**Aldehyde dehydrogenase 16 family member A1 (ALDH16A1) in Sus scrofa**

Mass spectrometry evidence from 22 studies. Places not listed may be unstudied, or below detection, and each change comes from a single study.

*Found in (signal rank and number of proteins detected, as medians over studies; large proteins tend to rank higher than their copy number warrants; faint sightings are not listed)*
• peripheral blood mononuclear cells | rank 670 of 2800 (1 study)
• liver | rank 920 of 3700 (2 studies, 860 to 990)
• pancreas | rank 1300 of 6500 (2 studies, 1200 to 1300)
• longissimus dorsi muscle | rank 1300 of 5100 (1 study)
• pancreatic ductal organoids | rank 1700 of 8300 (1 study)
• IPEC-J2 cells (Sus scrofa with Salmonella enterica) | rank 890 of 2100 (1 study)
• lung | rank 1400 of 4200 (2 studies, 1300 to 1400)
• breast | rank 1100 of 2200 (1 study)
• airway leukocytes | rank 1100 of 2400 (1 study)
• endometrium | rank 1700 of 5100 (1 study)
• pituitary gland | rank 1900 of 6400 (1 study)
• jejunum | rank 900 of 1300 (1 study)
• granulosa cells | rank 1500 of 3700 (2 studies, 1300 to 1700)
• lung | rank 1800 of 4600 (1 study)
• lung upper lobe | rank 1500 of 2900 (1 study)
• lung lower lobe | rank 1600 of 3200 (1 study)
• ileum | rank 1700 of 3300 (1 study)
• kidney | rank 1700 of 3300 (1 study)
• IPEC-J2 cells | rank 1400 of 2000 (1 study)
• jejunum | rank 1800 of 3500 (1 study)
• distal colon | rank 1700 of 3200 (1 study)
• stomach pylorus | rank 1700 of 3000 (1 study)
• cecum | rank 2100 of 3500 (1 study)
• anterior pituitary cells | rank 3100 of 6400 (1 study)
• duodenum | rank 2400 of 3500 (1 study)
• right atrium | rank 2900 of 5200 (1 study)
• right ventricle | rank 3000 of 5000 (1 study)
• left ventricle | rank 3100 of 5000 (1 study)
• left atrium | rank 3200 of 5200 (1 study)

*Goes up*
• longissimus dorsi muscle of small-body Lijiang pigs; 6 months vs 0 months old, small-body Lijiang pigs: 1.7-fold (n=3)